cytochrome c oxidase assembly factor 1 homolog (S. cerevisiae) (COA1) in Equus caballus [ENSECAP00000008970]

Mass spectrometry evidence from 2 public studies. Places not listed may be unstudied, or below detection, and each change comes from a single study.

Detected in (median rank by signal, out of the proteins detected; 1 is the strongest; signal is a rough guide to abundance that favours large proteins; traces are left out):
right ventricle  no. 1300 of 4600 (1 study)
right atrium  no. 1500 of 4800 (1 study)
left ventricle  no. 1600 of 3600 (2 studies, 1400 to 1900)
left atrium  no. 1800 of 3800 (2 studies, 1700 to 1900)